# Streptococcus pneumoniae rimP (Ribosome maturation factor RimP)

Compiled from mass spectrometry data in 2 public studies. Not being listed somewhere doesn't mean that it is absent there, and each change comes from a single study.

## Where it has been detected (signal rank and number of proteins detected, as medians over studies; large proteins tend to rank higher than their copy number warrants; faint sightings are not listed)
• cultured cells — rank 550 of 1200 (2 studies, 460 to 640)

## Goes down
• Streptococcus pneumoniae strain BHN100 cultured to exponential phase | in vivo-mimicking metal medium (IVM-CDM) vs standard CDM | 1.5-fold (n=3)
• Streptococcus pneumoniae strain BHN418 cultured to exponential phase | in vivo-mimicking metal medium (IVM-CDM) vs standard CDM | 1.8-fold (n=3)